**Mus musculus Sde2 Splicing regulator SDE2**

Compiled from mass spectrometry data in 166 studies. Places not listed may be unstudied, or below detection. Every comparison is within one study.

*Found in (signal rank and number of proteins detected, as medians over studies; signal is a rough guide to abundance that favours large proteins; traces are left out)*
- E0771 cells	no. 1100 of 6000 (1 study)
- activated CD4+ T cells	no. 1000 of 4600 (2 studies, 860 to 1200)
- MH22a cells	no. 1500 of 6300 (1 study)
- pluripotent stem cells	no. 1800 of 7000 (1 study)
- ML-1 cells	no. 2000 of 7000 (1 study)
- lymph node T cells	no. 2000 of 7000 (1 study)
- naive CD4+ T cells	no. 1600 of 4200 (2 studies, 880 to 2300)
- lung adenocarcinoma cells	no. 1900 of 5500 (1 study)
- small intestine	no. 2000 of 6000 (2 studies, 1500 to 2500)
- mIMCD3 cells	no. 2000 of 5400 (1 study)
- embryonic stem cells	no. 2000 of 5100 (22 studies, middle half 1700 to 2400)
- BMA3.1A7 cells	no. 2000 of 5500 (1 study)
- embryo	no. 2200 of 5700 (1 study)
- Neuro-2a cells	no. 2500 of 7200 (2 studies, 1600 to 3300)
- neural stem cells	no. 2300 of 6000 (2 studies, 420 to 4200)
- induced regulatory T cells	no. 1800 of 3800 (1 study)
- B cells	no. 2300 of 6000 (3 studies, 2100 to 3000)
- stomach	no. 2500 of 7100 (1 study)
- spermatocytes	no. 2600 of 7000 (1 study)
- BV-2 cells	no. 2500 of 6200 (3 studies, 860 to 4500)
- blastocyst	no. 2200 of 4400 (3 studies, 1600 to 2600)
- N9 microglia	no. 2600 of 6300 (1 study)
- bone marrow monocytes	no. 2200 of 4100 (1 study)
- LLC cells	no. 2500 of 5500 (1 study)
- spermatogonia	no. 2900 of 7300 (1 study)
- NSC-34 cells	no. 2700 of 6300 (1 study)
- B16-F10 cells	no. 3000 of 7400 (1 study)
- embryonic fibroblasts	no. 2800 of 6700 (8 studies, middle half 2400 to 3200)
- Hepa 1-6 cells	no. 2800 of 6100 (2 studies, 1000 to 4500)
- T cells	no. 2900 of 6800 (2 studies, 2100 to 3700)
- CGR8 cells	no. 2800 of 6000 (1 study)
- blood progenitor cells	no. 3400 of 8300 (1 study)
- marginal zone B cells	no. 2600 of 4900 (1 study)
- liver sinusoidal endothelial cells	no. 3000 of 6500 (1 study)
- splenic marginal zone B cells	no. 2600 of 4900 (1 study)
- Th17 cells	no. 2900 of 6000 (1 study)
- naive CD8+ T cells	no. 2600 of 4700 (2 studies, 2400 to 2800)
- CD4+ T cells	no. 3200 of 7100 (6 studies, 2000 to 4300)
- thymus	no. 3400 of 7900 (2 studies, 3100 to 3700)
- spinal cord stem cell cultures	no. 3400 of 7700 (1 study)
- head	no. 3000 of 5800 (1 study)
- cortical neurons	no. 2900 of 5500 (3 studies, 2700 to 3000)
- lung fibroblasts	no. 3300 of 7100 (1 study)
- posterior presomitic mesoderm	no. 3400 of 7400 (1 study)
- CD8+ T cells	no. 3300 of 6800 (10 studies, middle half 2900 to 3600)
- NIH-3T3 cells	no. 3300 of 6800 (2 studies, 3100 to 3500)
- spleen B cells	no. 3100 of 5900 (2 studies, 3000 to 3200)
- gastruloids	no. 2900 of 5000 (1 study)
- activated B cells	no. 3600 of 7800 (2 studies, 3400 to 3700)
- pancreatic cancer cells	no. 3400 of 7100 (1 study)
- tenocytes	no. 3200 of 6200 (1 study)
- MEF cells	no. 2900 of 5100 (1 study)
- muscle stem cells	no. 3400 of 6900 (1 study)
- natural killer cells	no. 2800 of 4600 (1 study)
- hepatocytes	no. 3700 of 7700 (2 studies, 3400 to 4100)
- embryo head	no. 3700 of 7400 (1 study)
- neuroblastoma tumor	no. 3900 of 8200 (2 studies, 3800 to 4000)
- liver	no. 3400 of 6100 (6 studies, 1800 to 4700)
- microglia	no. 3700 of 7000 (5 studies, 3100 to 6000)
- J774A.1 cells	no. 3400 of 5900 (1 study)
- hematopoietic progenitor cells	no. 3600 of 6600 (1 study)
- large intestine	no. 3800 of 7300 (1 study)
- peritoneal mast cells	no. 3100 of 4700 (1 study)
- ovary	no. 4000 of 7900 (1 study)
- podocytes	no. 3900 of 7400 (1 study)
- anterior presomitic mesoderm	no. 4000 of 7500 (1 study)
- activated splenocytes	no. 3300 of 5000 (1 study)
- B16 cells	no. 3500 of 5600 (1 study)
- late 2-cell embryo	no. 3400 of 5200 (2 studies, 3300 to 3400)
- testis	no. 4400 of 8900 (2 studies, 4000 to 4800)
- immortalized bone marrow-derived macrophages	no. 3700 of 6300 (1 study)
- MutuDC cells	no. 3800 of 6400 (1 study)
- IMG microglial cells	no. 4200 of 7700 (2 studies, 4100 to 4300)
- RAW264.7 cells	no. 3800 of 6200 (1 study)
- retina	no. 4000 of 6900 (2 studies)
- colon epithelial cells	no. 4000 of 6800 (1 study)
- glomerulus	no. 4200 of 7400 (2 studies, 4000 to 4300)
- C2C12 cells	no. 4100 of 7200 (1 study)
- neocortex	no. 3500 of 5100 (1 study)
- LM3 cells	no. 3700 of 5800 (1 study)
- round spermatids	no. 4100 of 7000 (1 study)
- fibroblasts	no. 4400 of 7900 (1 study)
- somites	no. 4300 of 7500 (1 study)
- mast cells	no. 4100 of 6600 (1 study)
- Th2 cells	no. 4300 of 7200 (2 studies, 4200 to 4300)
- brain	no. 4600 of 8400 (2 studies, 3100 to 6100)
- spinal cord macrophages	no. 4600 of 8400 (1 study)
- skin fibroblasts	no. 3700 of 5400 (1 study)
- Ba/F3 cells	no. 3900 of 5700 (1 study)
- lung	no. 4000 of 5800 (3 studies, 2000 to 4500)
- cardiac outflow tract	no. 4400 of 6200 (1 study)
- forebrain	no. 4800 of 7600 (1 study)
- bone marrow-derived macrophages	no. 5100 of 8000 (2 studies, 4800 to 5300)
- spleen	no. 5100 of 8100 (7 studies, 2300 to 5900)
- hepatoma cells	no. 5500 of 8600 (1 study)
- thalamus	no. 6100 of 8800 (1 study)

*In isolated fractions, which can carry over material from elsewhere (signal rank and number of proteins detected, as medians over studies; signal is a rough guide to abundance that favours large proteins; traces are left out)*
- bone marrow, cytoplasm	no. 1200 of 8000 (1 study)
- embryonic stem cells, chromatin	no. 910 of 3500 (3 studies, 360 to 940)
- stem cells, chromatin	no. 1100 of 4600 (1 study)

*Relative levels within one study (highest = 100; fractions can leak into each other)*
- blastocyst 100, morula 45, 8-cell embryo 40, 4-cell embryo 28, down to MII oocytes 12
- microglia 100, BV-2 cells 49, cultured microglia 14
- small intestine 100, stomach 59, kidney 37, spleen 33, down to gonadal adipose tissue 16
- fractions of neural stem cells: nucleus 100, whole 82, cytosol 44

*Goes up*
- primary B cells from mouse lymph nodes | activated vs naive | 2.3-fold (n=3)
- blastocysts from C57BL/6J female x PWK/PhJ male mice, cultured in vitro from 8-cell embryos vs full-grown oocytes of C57BL/6J female mice | blastocyst vs full-grown oocyte | quantified only in Blastocyst (n=2)
- immortalized mouse macrophages (wild type) | LPS (6 h) vs untreated | 2.1-fold (n=3)
- intestinal epithelial cells isolated from the colon of mice | wild-type Citrobacter rodentium infection vs uninfected | 1.9-fold (n=2)
- mouse macrophages in culture | Neisseria OMVs (50 µg/mL, 24 h) vs PBS | 1.9-fold (n=3)
- mouse embryonic fibroblast (MEF) cells | osmotic stress (sucrose 450 mosm/L, 24 h) vs control medium, both Bpgm knockdown | 1.6-fold (n=5)
- sorted male germ cells from mouse testis | round spermatids vs late diplotene spermatocytes | 1.5-fold (n=3)

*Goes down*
- splenic CD23+ B cells from mice, purified and stimulated in vitro | TLR9 ligand added vs none, in Rock1 knockout B cells stimulated with anti-IgM and anti-CD40 | 1.3-fold (n=4)
- mouse embryonic fibroblasts and early iPSC colonies during reprogramming with Yamanaka factors | CYLD-deficient vs wild-type, day 3 of reprogramming | 1.6-fold (n=3)
- mouse embryonic stem cell-derived gastruloids | 96 h vs 0 h | 1.7-fold (n=3)
- mouse embryonic stem cell-derived gastruloids | 120 h vs 0 h | 1.9-fold (n=3)
- cultured primary mouse mast cells | IgE, IL-4 and IL-33 vs untreated | 1.5-fold (n=4)
- pancreatic islets of female mice | beta-cell Vps41 knockout vs floxed control | 2.1-fold (n=3)

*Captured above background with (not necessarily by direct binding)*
- streptavidin pull-downs of biotinylated proteins from S-phase synchronized mouse NIH3T3 cells | MCM2-TurboID pull-down vs control | quantified only in MCM2 (n=2)
- streptavidin pull-downs of biotinylated proteins from S-phase synchronized mouse NIH3T3 cells | POLE3-TurboID pull-down vs control | quantified only in POLE3 (n=2)

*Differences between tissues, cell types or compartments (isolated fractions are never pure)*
- mouse neural stem cells | nucleus vs cytosol | 2-fold higher (n=4)
- Mus musculus | pDC vs cDC1 | 2-fold higher (n=4)

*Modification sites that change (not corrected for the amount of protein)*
- S269 phosphorylation (Q8K1J5): mouse Ba/F3 pro-B cells expressing JAK2 | JAK2 V617F vs wild-type JAK2, both untreated | 1.8-fold lower (n=4)
- S269 phosphorylation (Q8K1J5): mouse embryonic stem cells (E14TG2a) differentiated towards epiblast-like cells | 72 h of epiblast-like cell induction vs untreated | 1.7-fold lower (n=4)
- S281 phosphorylation (Q8K1J5): mouse Ba/F3 pro-B cells expressing JAK2 V617F | MEK inhibitor vs DMSO | 1.7-fold higher (n=4)
- S281 phosphorylation (Q8K1J5): hippocampus of adult male C57BL/6N mice | pilocarpine-induced status epilepticus vs mock treatment, both 24 h after, diazepam given to both | 1.4-fold higher (n=4)
- S355 phosphorylation (Q8K1J5): ULK1/ULK2 double knockout mouse embryonic fibroblasts | human ULK1 re-expression vs vector control, both starved in HBSS | 4.5-fold higher (n=5)